BOP1 (Ribosome biogenesis protein BOP1), Chlorocebus sabaeus

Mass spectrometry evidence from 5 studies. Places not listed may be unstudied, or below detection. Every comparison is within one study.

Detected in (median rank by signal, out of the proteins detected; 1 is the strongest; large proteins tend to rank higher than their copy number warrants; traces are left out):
* COS-7 cells | no. 980 of 7900 (1 study)
* Vero E6 cells (Chlorocebus sabaeus with Severe acute respiratory syndrome coronavirus 2) | no. 1100 of 4300 (4 studies, 900 to 3700)
* Vero E6 cells | no. 2200 of 5100 (2 studies, 610 to 3700)